**MRS3, Mitochondrial RNA-splicing protein MRS3 in Saccharomyces cerevisiae [P10566]**

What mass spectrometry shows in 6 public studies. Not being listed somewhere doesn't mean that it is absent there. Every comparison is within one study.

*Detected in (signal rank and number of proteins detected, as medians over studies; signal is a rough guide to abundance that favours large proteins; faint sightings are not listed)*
cultured cells	no. 2500 of 3800 (3 studies, 2000 to 2600)

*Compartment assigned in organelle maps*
mitochondrion	yeast cells

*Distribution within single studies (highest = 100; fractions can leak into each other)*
fractions of cultured cells: 3,000 g pellet 100, 1,000 g pellet 84, 6,000 g pellet 31

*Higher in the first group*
Saccharomyces cerevisiae BY4741 rrp6 deletion cells vs Saccharomyces cerevisiae BY4741 wild-type cells; rrp6 deletion vs wild type, both naive: 2.6× (n=4)
whole cells of Saccharomyces cerevisiae strain BY4741; oleate vs glucose as carbon source: 1.6× (n=4)

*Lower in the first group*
wild-type Saccharomyces cerevisiae cells grown in SCD medium; tunicamycin (4 h) vs untreated: 1.8× (n=4)

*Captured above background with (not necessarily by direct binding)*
streptavidin pull-downs of biotinylated proteins from isolated mitochondria of Saccharomyces cerevisiae; intermembrane space APEX vs no APEX, wild type: quantified only in WT IMS-APEX (n=4)